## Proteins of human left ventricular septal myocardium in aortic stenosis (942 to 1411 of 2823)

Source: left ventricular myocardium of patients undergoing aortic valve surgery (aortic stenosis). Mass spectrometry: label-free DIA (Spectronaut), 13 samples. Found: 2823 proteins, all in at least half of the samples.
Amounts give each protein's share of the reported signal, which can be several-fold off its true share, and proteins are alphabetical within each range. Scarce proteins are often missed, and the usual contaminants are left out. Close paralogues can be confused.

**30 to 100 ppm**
AARS1 – Alanine--tRNA ligase, cytoplasmic
AASS – Alpha-aminoadipic semialdehyde synthase, mitochondrial
ABCB7 – Iron-sulfur clusters transporter ABCB7, mitochondrial
ABHD11 – sn-1-specific diacylglycerol lipase ABHD11
ABI3BP – Target of Nesh-SH3
ADD1 – Alpha-adducin
AHNAK – Neuroblast differentiation-associated protein AHNAK
AHSG – Alpha-2-HS-glycoprotein
AKR1C1 – Aldo-keto reductase family 1 member C1
ANK2 – Ankyrin-2
ANK3 – Ankyrin-3
ANKRD1 – Ankyrin repeat domain-containing protein 1
ANP32B – Acidic leucine-rich nuclear phosphoprotein 32 family member B
ANXA4 – Annexin A4
APMAP – Adipocyte plasma membrane-associated protein
ARCN1 – Coatomer subunit delta
ARIH1 – E3 ubiquitin-protein ligase ARIH1
ARRB1 – Beta-arrestin-1
ATP6V1A – V-type proton ATPase catalytic subunit A
ATP6V1E1 – V-type proton ATPase subunit E 1
ATPAF2 – ATP synthase mitochondrial F1 complex assembly factor 2
AUH – Methylglutaconyl-CoA hydratase, mitochondrial
BLVRA – Biliverdin reductase A
BZW2 – eIF5-mimic protein 1
C8A – Complement component C8 alpha chain
CAP1 – Adenylyl cyclase-associated protein 1
CBR1 – Carbonyl reductase [NADPH] 1
CCDC43 – Coiled-coil domain-containing protein 43
CCT5 – T-complex protein 1 subunit epsilon
CCT7 – T-complex protein 1 subunit eta
CD81 – CD81 antigen
CD99 – CD99 antigen
CDIPT – CDP-diacylglycerol--inositol 3-phosphatidyltransferase
CDK5RAP3 – CDK5 regulatory subunit-associated protein 3
CFH – Complement factor H
CHCHD6 – MICOS complex subunit MIC25
CIRBP – Cold-inducible RNA-binding protein
CISD2 – CDGSH iron-sulfur domain-containing protein 2
CMA1 – Chymase
CNDP2 – Cytosolic non-specific dipeptidase
COA4 – Cytochrome c oxidase assembly factor 4 homolog, mitochondrial
COL12A1 – Collagen alpha-1(XII) chain
COL5A3 – Collagen alpha-3(V) chain
COMP – Cartilage oligomeric matrix protein
COPE – Coatomer subunit epsilon
COPS6 – COP9 signalosome complex subunit 6
COQ10A – Coenzyme Q-binding protein COQ10 homolog A, mitochondrial
COQ6 – Ubiquinone biosynthesis monooxygenase COQ6, mitochondrial
CPB2 – Carboxypeptidase B2
CPVL – Probable serine carboxypeptidase CPVL
CRKL – Crk-like protein
CSNK2B – Casein kinase II subunit beta
CYB5A – Cytochrome b5
DAD1 – Dolichyl-diphosphooligosaccharide--protein glycosyltransferase subunit DAD1
DARS2 – Aspartate--tRNA ligase, mitochondrial
DCTN3 – Dynactin subunit 3
DDT – D-dopachrome decarboxylase
DHRS1 – Dehydrogenase/reductase SDR family member 1
DMAC2L – ATP synthase subunit s, mitochondrial
DNAJC11 – DnaJ homolog subfamily C member 11
DPM3 – Dolichol-phosphate mannosyltransferase subunit 3
DPYSL3 – Dihydropyrimidinase-related protein 3
DUT – Deoxyuridine 5'-triphosphate nucleotidohydrolase, mitochondrial
DYNC1I2 – Cytoplasmic dynein 1 intermediate chain 2
ECHDC2 – Enoyl-CoA hydratase domain-containing protein 2, mitochondrial
EEF1D – Elongation factor 1-delta
EHBP1L1 – EH domain-binding protein 1-like protein 1
EIF3A – Eukaryotic translation initiation factor 3 subunit A
EIF3E – Eukaryotic translation initiation factor 3 subunit E
EIF3K – Eukaryotic translation initiation factor 3 subunit K
ELANE – Neutrophil elastase
ENO1 – Alpha-enolase
EPM2A – Laforin
ERH – Enhancer of rudimentary homolog
F9 – Coagulation factor IX
FADS3 – Fatty acid desaturase 3
FAH – Fumarylacetoacetase
FKBP1A – Peptidyl-prolyl cis-trans isomerase FKBP1A
FKBP9 – Peptidyl-prolyl cis-trans isomerase FKBP9
FUBP1 – Far upstream element-binding protein 1
FXN – Frataxin, mitochondrial
FXR2 – RNA-binding protein FXR2
G3BP2 – Ras GTPase-activating protein-binding protein 2
GADD45GIP1 – Large ribosomal subunit protein mL64
GALM – Galactose mutarotase
GJA1 – Gap junction alpha-1 protein
GNG12 – Guanine nucleotide-binding protein G(I)/G(S)/G(O) subunit gamma-12
GNPDA1 – Glucosamine-6-phosphate deaminase 1
GNS – N-acetylglucosamine-6-sulfatase
GSR – Glutathione reductase, mitochondrial
HAX1 – HCLS1-associated protein X-1
HINT3 – Adenosine 5'-monophosphoramidase HINT3
HNRNPUL1 – Heterogeneous nuclear ribonucleoprotein U-like protein 1
HSD17B12 – Very-long-chain 3-oxoacyl-CoA reductase
HSDL1 – Inactive hydroxysteroid dehydrogenase-like protein 1
HSPA4 – Heat shock 70 kDa protein 4
IGHV1-18 – Immunoglobulin heavy variable 1-18
IGHV1-69D – Immunoglobulin heavy variable 1-69D
IGHV3-30/IGHV3-30-5 – Immunoglobulin heavy variable 3-30
IGHV3-72 – Immunoglobulin heavy variable 3-72
IGHV4-61/IGHV4-39/IGHV4-59/… – Immunoglobulin heavy variable 4-61
IGKV3-20 – Immunoglobulin kappa variable 3-20
ILF2 – Interleukin enhancer-binding factor 2
IQGAP1 – Ras GTPase-activating-like protein IQGAP1
KANK2 – KN motif and ankyrin repeat domain-containing protein 2
KARS1 – Lysine--tRNA ligase
KBTBD11 – Kelch repeat and BTB domain-containing protein 11
KLHL41 – Kelch-like protein 41
LAP3 – Cytosol aminopeptidase
LMCD1 – LIM and cysteine-rich domains protein 1
LMO7 – LIM domain only protein 7
LRRC47 – Leucine-rich repeat-containing protein 47
LRRFIP2 – Leucine-rich repeat flightless-interacting protein 2
LTA4H – Leukotriene A-4 hydrolase
LYPLA1 – Acyl-protein thioesterase 1
LYZ – Lysozyme C
M6PR – Cation-dependent mannose-6-phosphate receptor
MACROH2A1 – Core histone macro-H2A.1
MAP1LC3B2/MAP1LC3B – Microtubule-associated protein 1 light chain 3 beta 2
MAP3K20 – Mitogen-activated protein kinase kinase kinase 20
MAT2A – S-adenosylmethionine synthase isoform type-2
MCUR1 – Mitochondrial calcium uniporter regulator 1
ME3 – NADP-dependent malic enzyme, mitochondrial
MFF – Mitochondrial fission factor
MIF – Macrophage migration inhibitory factor
MMUT – Methylmalonyl-CoA mutase, mitochondrial
MOB4 – MOB-like protein phocein
MRPL38 – Large ribosomal subunit protein mL38
MRPL50 – Large ribosomal subunit protein mL50
MRPL53 – Large ribosomal subunit protein mL53
MRPS34 – Small ribosomal subunit protein mS34
MT-ND5 – NADH-ubiquinone oxidoreductase chain 5
MTAP – S-methyl-5'-thioadenosine phosphorylase
MTARC2 – Mitochondrial amidoxime reducing component 2
MTCH1 – Mitochondrial carrier homolog 1
MTFR1L – Mitochondrial fission regulator 1-like
MTHFD1 – C-1-tetrahydrofolate synthase, cytoplasmic
MYH14 – Myosin-14
MYL6 – Myosin light polypeptide 6
MYPN – Myopalladin
NAGK – N-acetyl-D-glucosamine kinase
NARS2 – Asparaginyl-tRNA synthetase
NAXE – NAD(P)H-hydrate epimerase
NDUFA3 – NADH dehydrogenase [ubiquinone] 1 alpha subcomplex subunit 3
NDUFS6 – NADH dehydrogenase [ubiquinone] iron-sulfur protein 6, mitochondrial
NHERF2 – Na(+)/H(+) exchange regulatory cofactor NHE-RF2
NONO – Non-POU domain-containing octamer-binding protein
NPLOC4 – Nuclear protein localization protein 4 homolog
NT5C – 5'(3')-deoxyribonucleotidase, cytosolic type
NUCB1 – Nucleobindin-1
NUDT16 – U8 snoRNA-decapping enzyme
NUDT3 – Diphosphoinositol polyphosphate phosphohydrolase 1
OGA – Protein O-GlcNAcase
OPLAH – 5-oxoprolinase
P4HB – Protein disulfide-isomerase
PA2G4 – Proliferation-associated protein 2G4
PABPC4 – Polyadenylate-binding protein 4
PALM2AKAP2 – PALM2-AKAP2 fusion protein
PCMT1 – Protein-L-isoaspartate(D-aspartate) O-methyltransferase
PCOLCE – Procollagen C-endopeptidase enhancer 1
PDAP1 – 28 kDa heat- and acid-stable phosphoprotein
PDE1C – Dual specificity calcium/calmodulin-dependent 3',5'-cyclic nucleotide phosphodiesterase 1C
PDXP – Chronophin
PEF1 – Peflin
PGAM5 – Serine/threonine-protein phosphatase PGAM5, mitochondrial
PGLS – 6-phosphogluconolactonase
PGRMC2 – Membrane-associated progesterone receptor component 2
PIK3R1 – Phosphatidylinositol 3-kinase regulatory subunit alpha
PLEKHA6 – Pleckstrin homology domain-containing family A member 6
PLG – Plasminogen
PLIN4 – Perilipin-4
PMPCA – Mitochondrial-processing peptidase subunit alpha
PNP – Purine nucleoside phosphorylase
PPFIBP1 – Liprin-beta-1
PPIB – Peptidyl-prolyl cis-trans isomerase B
PPIL1 – Peptidyl-prolyl cis-trans isomerase-like 1
PPP3CA – Protein phosphatase 3 catalytic subunit alpha
PRKAA1 – 5'-AMP-activated protein kinase catalytic subunit alpha-1
PRKACB – cAMP-dependent protein kinase catalytic subunit beta
PRPH – Peripherin
PSMA2 – Proteasome subunit alpha type-2
PSMA6 – Proteasome subunit alpha type-6
PSMC5 – 26S proteasome regulatory subunit 8
PSMC6 – 26S proteasome regulatory subunit 10B
PSMD12 – 26S proteasome non-ATPase regulatory subunit 12
PSMD13 – 26S proteasome non-ATPase regulatory subunit 13
PSMD14 – 26S proteasome non-ATPase regulatory subunit 14
PSMD2 – 26S proteasome non-ATPase regulatory subunit 2
PSMD4 – 26S proteasome non-ATPase regulatory subunit 4
PTCD3 – Small ribosomal subunit protein mS39
RAB1B – Ras-related protein Rab-1B
RAB6A – Ras-related protein Rab-6A
RBMXL1 – RNA binding motif protein, X-linked-like-1
RDH13 – Retinol dehydrogenase 13
RIDA – 2-iminobutanoate/2-iminopropanoate deaminase
RNPEP – Aminopeptidase B
RPL13 – Large ribosomal subunit protein eL13
RPL14 – Large ribosomal subunit protein eL14
RPL36 – Large ribosomal subunit protein eL36
RPL5 – Large ribosomal subunit protein uL18
RPL6 – Large ribosomal subunit protein eL6
RPL7A – Large ribosomal subunit protein eL8
RPN2 – Dolichyl-diphosphooligosaccharide--protein glycosyltransferase subunit 2
RPS10 – Small ribosomal subunit protein eS10
RPS11 – Small ribosomal subunit protein uS17
RPS15A – Small ribosomal subunit protein uS8
RPS25 – Small ribosomal subunit protein eS25
RPS7 – Small ribosomal subunit protein eS7
RPS8 – Small ribosomal subunit protein eS8
RRAS2 – Ras-related protein R-Ras2
RUVBL1 – RuvB-like 1
RYR2 – Ryanodine receptor 2
S100A10 – Protein S100-A10
S100A4 – Protein S100-A4
S100A8 – Protein S100-A8
SAR1A – Small COPII coat GTPase SAR1A
SDR39U1 – Epimerase family protein SDR39U1
SERPINA1 – Alpha-1-antitrypsin
SERPINA5 – Plasma serine protease inhibitor
SERPINB9 – Serpin B9
SFXN3 – Sideroflexin-3
SFXN4 – Sideroflexin-4
SH3BGR – SH3 domain-binding glutamic acid-rich protein
SLC25A6 – ADP/ATP translocase 3
SNRPF – Small nuclear ribonucleoprotein F
SPCS3 – Signal peptidase complex subunit 3
SRPRA – Signal recognition particle receptor subunit alpha
SRSF7 – Serine/arginine-rich splicing factor 7
STOM – Stomatin
SVIL – Supervillin
SYNPO2 – Synaptopodin-2
TBCA – Tubulin-specific chaperone A
TBCB – Tubulin-folding cofactor B
THSD4 – Thrombospondin type-1 domain-containing protein 4
TIMM9 – Mitochondrial import inner membrane translocase subunit Tim9
TJP1 – Tight junction protein 1
TKFC – Triokinase/FMN cyclase
TNNI1 – Troponin I, slow skeletal muscle
TOM1L2 – TOM1-like protein 2
TRDN – Triadin
TUBB6 – Tubulin beta-6 chain
TXNRD1 – Thioredoxin reductase 1, cytoplasmic
UBE2D3/UBE2D2 – Ubiquitin-conjugating enzyme E2 D3
UBE3A – Ubiquitin-protein ligase E3A
UFL1 – E3 UFM1-protein ligase 1
UNC45B – Protein unc-45 homolog B
UQCC2 – Ubiquinol-cytochrome c reductase complex assembly factor 2
XPNPEP1 – Xaa-Pro aminopeptidase 1

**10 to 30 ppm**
AAMDC – Mth938 domain-containing protein
ABAT – 4-aminobutyrate aminotransferase, mitochondrial
ABCE1 – ATP-binding cassette sub-family E member 1
ABHD14B – Putative protein-lysine deacylase ABHD14B
ADK – Adenosine kinase
ADPRS – ADP-ribosylhydrolase ARH3
ADRM1 – Proteasomal ubiquitin receptor ADRM1
AHSA1 – Activator of 90 kDa heat shock protein ATPase homolog 1
AK1 – Adenylate kinase isoenzyme 1
AKR1A1 – Aldo-keto reductase family 1 member A1
AMT – Aminomethyltransferase, mitochondrial
ANXA1 – Annexin A1
AP2B1 – AP-2 complex subunit beta
APOC1 – Apolipoprotein C-I
APOL2 – Apolipoprotein L2
APPL1 – DCC-interacting protein 13-alpha
APRT – Adenine phosphoribosyltransferase
ARPC3 – Actin-related protein 2/3 complex subunit 3
ARSA – Arylsulfatase A
ATAD1 – Outer mitochondrial transmembrane helix translocase
BCL2L13 – Bcl-2-like protein 13
BCO2 – Carotenoid-cleaving dioxygenase, mitochondrial
BLMH – Bleomycin hydrolase
C11orf54 – Ester hydrolase C11orf54
C11orf68 – UPF0696 protein C11orf68
C8B – Complement component C8 beta chain
CACYBP – Calcyclin-binding protein
CAP2 – Adenylyl cyclase-associated protein 2
CAST – Calpastatin
CAV2 – Caveolin-2
CAVIN4 – Caveolae-associated protein 4
CCDC127 – Coiled-coil domain-containing protein 127
CD44 – CD44 antigen
CES1 – Liver carboxylesterase 1
CHCHD7 – Coiled-coil-helix-coiled-coil-helix domain-containing protein 7
CHMP1B – Charged multivesicular body protein 1b
CISD3 – CDGSH iron-sulfur domain-containing protein 3, mitochondrial
CLIC5 – Chloride intracellular channel protein 5
CLUH – Clustered mitochondria protein homolog
CLYBL – Citramalyl-CoA lyase, mitochondrial
COL4A3 – Collagen alpha-3(IV) chain
COPA – Coatomer subunit alpha
COPS4 – COP9 signalosome complex subunit 4
COQ3 – Ubiquinone biosynthesis O-methyltransferase, mitochondrial
COX7B – Cytochrome c oxidase subunit 7B, mitochondrial
CPPED1 – Serine/threonine-protein phosphatase CPPED1
CPXM2 – Inactive carboxypeptidase-like protein X2
CRYL1 – Lambda-crystallin homolog
CSNK2A1 – Casein kinase II subunit alpha
CTBP1 – C-terminal-binding protein 1
CTNNA3 – Catenin alpha-3
CTSB – Cathepsin B
CTTN – Src substrate cortactin
DAP3 – Small ribosomal subunit protein mS29
DDX1 – ATP-dependent RNA helicase DDX1
DHRS7 – Dehydrogenase/reductase SDR family member 7
DNAJB6 – DnaJ homolog subfamily B member 6
DNPH1 – 5-hydroxymethyl-dUMP N-hydrolase
EFHD1 – EF-hand domain-containing protein D1
EIF3B – Eukaryotic translation initiation factor 3 subunit B
EIF3F – Eukaryotic translation initiation factor 3 subunit F
EIF3I – Eukaryotic translation initiation factor 3 subunit I
EIF4G1 – Eukaryotic translation initiation factor 4 gamma 1
EPB41L2 – Band 4.1-like protein 2
EPHX1 – Epoxide hydrolase 1
ERLIN2 – Erlin-2
FABP4 – Fatty acid-binding protein, adipocyte
FAHD2A – Oxaloacetate tautomerase FAHD2A, mitochondrial
FARSA – Phenylalanine--tRNA ligase alpha subunit
FDX2 – Ferredoxin-2, mitochondrial
FERMT3 – Fermitin family homolog 3
FLNB – Filamin-B
FSCN1 – Fascin
FTL – Ferritin light chain
GATD3 – Glutamine amidotransferase-like class 1 domain-containing protein 3, mitochondrial
GCDH – Glutaryl-CoA dehydrogenase, mitochondrial
GFM1 – Elongation factor G, mitochondrial
GLS – Glutaminase kidney isoform, mitochondrial
GNA11 – Guanine nucleotide-binding protein subunit alpha-11
GPNMB – Transmembrane glycoprotein NMB
GPX4 – Phospholipid hydroperoxide glutathione peroxidase GPX4
GSS – Glutathione synthetase
GSTZ1 – Maleylacetoacetate isomerase
HARS2 – Histidine--tRNA ligase, mitochondrial
HCCS – Holocytochrome c-type synthase
HNRNPH2 – Heterogeneous nuclear ribonucleoprotein H2
HP1BP3 – Heterochromatin protein 1-binding protein 3
HSP90AB4P – Putative heat shock protein HSP 90-beta 4
HTRA2 – Serine protease HTRA2, mitochondrial
IARS1 – Isoleucine--tRNA ligase, cytoplasmic
ILVBL – 2-hydroxyacyl-CoA lyase 2
ISYNA1 – Inositol-3-phosphate synthase 1
ITGAV – Integrin alpha-V
JCHAIN – Immunoglobulin J chain
JPH2 – Junctophilin-2
KANK3 – KN motif and ankyrin repeat domain-containing protein 3
L2HGDH – L-2-hydroxyglutarate dehydrogenase, mitochondrial
LETM1 – Mitochondrial proton/calcium exchanger protein
LIMCH1 – LIM and calponin homology domains-containing protein 1
LMOD3 – Leiomodin-3
LRPAP1 – Alpha-2-macroglobulin receptor-associated protein
LSM2 – U6 snRNA-associated Sm-like protein LSm2
LSM8 – U6 snRNA-associated Sm-like protein LSm8
LZIC – Protein LZIC
MAIP1 – m-AAA protease-interacting protein 1, mitochondrial
MAP2K1 – Dual specificity mitogen-activated protein kinase kinase 1
MASP1 – Mannan-binding lectin serine protease 1
MECR – Enoyl-[acyl-carrier-protein] reductase, mitochondrial
METAP1 – Methionine aminopeptidase 1
MFN2 – Mitofusin-2
MMRN2 – Multimerin-2
MPI – Mannose-6-phosphate isomerase
MRPL23 – Large ribosomal subunit protein uL23m
MRPL24 – Large ribosomal subunit protein uL24m
MRPL49 – Large ribosomal subunit protein mL49
MRPS10 – Small ribosomal subunit protein uS10m
MRPS2 – Small ribosomal subunit protein uS2m
MRPS27 – Small ribosomal subunit protein mS27
MRPS6 – Small ribosomal subunit protein bS6m
MVP – Major vault protein
MYADM – Myeloid-associated differentiation marker
MYL9 – Myosin regulatory light polypeptide 9
NADK2 – NAD kinase 2, mitochondrial
NAMPT – Nicotinamide phosphoribosyltransferase
NAPRT – Nicotinate phosphoribosyltransferase
NCAM1 – Neural cell adhesion molecule 1
NDUFAF1 – Complex I intermediate-associated protein 30, mitochondrial
NDUFS4 – NADH dehydrogenase [ubiquinone] iron-sulfur protein 4, mitochondrial
NME1 – Nucleoside diphosphate kinase A
NPM1 – Nucleophosmin
NQO2 – Ribosyldihydronicotinamide dehydrogenase [quinone]
NRAP – Nebulin-related-anchoring protein
NT5C1A – Cytosolic 5'-nucleotidase 1A
NUDC – Nuclear migration protein nudC
NUDT4 – Diphosphoinositol polyphosphate phosphohydrolase 2
ORM1 – Alpha-1-acid glycoprotein 1
OXA1L – Mitochondrial inner membrane protein OXA1L
PAIP1 – Polyadenylate-binding protein-interacting protein 1
PANK4 – 4'-phosphopantetheine phosphatase
PC – Pyruvate carboxylase, mitochondrial
PDCD6IP – Programmed cell death 6-interacting protein
PDIA4 – Protein disulfide-isomerase A4
PFDN6 – Prefoldin subunit 6
PFKFB2 – 6-phosphofructo-2-kinase/fructose-2,6-bisphosphatase 2
PFN2 – Profilin-2
PGP – Glycerol-3-phosphate phosphatase
PITRM1 – Presequence protease, mitochondrial
PLEKHA7 – Pleckstrin homology domain-containing family A member 7
PLIN3 – Perilipin-3
PMPCB – Mitochondrial-processing peptidase subunit beta
PPCS – Phosphopantothenate--cysteine ligase
PPP2R5A – Serine/threonine-protein phosphatase 2A 56 kDa regulatory subunit alpha isoform
PPP5C – Serine/threonine-protein phosphatase 5
PPT1 – Palmitoyl-protein thioesterase 1
PRDX4 – Peroxiredoxin-4
PREP – Prolyl endopeptidase
PRKAG2 – 5'-AMP-activated protein kinase subunit gamma-2
PRKCSH – Glucosidase 2 subunit beta
PRPS1 – Ribose-phosphate pyrophosphokinase 1
PRPSAP2 – Phosphoribosyl pyrophosphate synthase-associated protein 2
PRRC2C – Protein PRRC2C
PSMD1 – 26S proteasome non-ATPase regulatory subunit 1
PSMD11 – 26S proteasome non-ATPase regulatory subunit 11
PSMD3 – 26S proteasome non-ATPase regulatory subunit 3
PSMF1 – Proteasome inhibitor PI31 subunit
PTGFRN – Prostaglandin F2 receptor negative regulator
PTGR1 – Prostaglandin reductase 1
PTGR2 – Prostaglandin reductase 2
QNG1 – Queuosine 5'-phosphate N-glycosylase/hydrolase
RAB14 – Ras-related protein Rab-14
RAB18 – Ras-related protein Rab-18
RAB21 – Ras-related protein Rab-21
RAB6B – Ras-related protein Rab-6B
RAD23B – UV excision repair protein RAD23 homolog B
RAP1A – Ras-related protein Rap-1A
RCN1 – Reticulocalbin-1
RCN3 – Reticulocalbin-3
RPL12 – Large ribosomal subunit protein uL11
RPL22 – Large ribosomal subunit protein eL22
RPL23 – Large ribosomal subunit protein uL14
RPL30 – Large ribosomal subunit protein eL30
RPL34 – Large ribosomal subunit protein eL34
RPL8 – Large ribosomal subunit protein uL2
RPS16 – Small ribosomal subunit protein uS9
RPS18 – Small ribosomal subunit protein uS13
RPS19 – Small ribosomal subunit protein eS19
RPS6 – Small ribosomal subunit protein eS6
RRAD – GTP-binding protein RAD
RRAGD – Ras-related GTP-binding protein D
SAMHD1 – Deoxynucleoside triphosphate triphosphohydrolase SAMHD1
SEC23A – Protein transport protein Sec23A
SEPTIN11 – Septin-11
SERBP1 – SERPINE1 mRNA-binding protein 1
SERPINA4 – Kallistatin
SERPIND1 – Heparin cofactor 2
SERPINF2 – Alpha-2-antiplasmin
SF3B6 – Splicing factor 3B subunit 6
SH3BGRL – Adapter SH3BGRL
SIRT5 – NAD-dependent protein deacylase sirtuin-5, mitochondrial
SKP1 – S-phase kinase-associated protein 1
SLC25A46 – Mitochondrial outer membrane protein SLC25A46
SLC27A6 – Long-chain fatty acid transport protein 6
SLMAP – Sarcolemmal membrane-associated protein
STRAP – Serine-threonine kinase receptor-associated protein
TAGLN2 – Transgelin-2
TARDBP – TAR DNA-binding protein 43
TARS1 – Threonine--tRNA ligase 1, cytoplasmic
THBS1 – Thrombospondin-1
TIMM8B – Mitochondrial import inner membrane translocase subunit Tim8 B
TIMMDC1 – Complex I assembly factor TIMMDC1, mitochondrial
TMEM256 – Transmembrane protein 256
TMEM43 – Transmembrane protein 43
TOM1 – Target of Myb1 membrane trafficking protein
TPT1 – Translationally-controlled tumor protein
UBE2V2 – Ubiquitin-conjugating enzyme E2 variant 2
UBXN1 – UBX domain-containing protein 1
UFC1 – Ubiquitin-fold modifier-conjugating enzyme 1
VASP – Vasodilator-stimulated phosphoprotein
VPS25 – Vacuolar protein-sorting-associated protein 25
VPS29 – Vacuolar protein sorting-associated protein 29
VWA8 – von Willebrand factor A domain-containing protein 8
WDR77 – Methylosome protein WDR77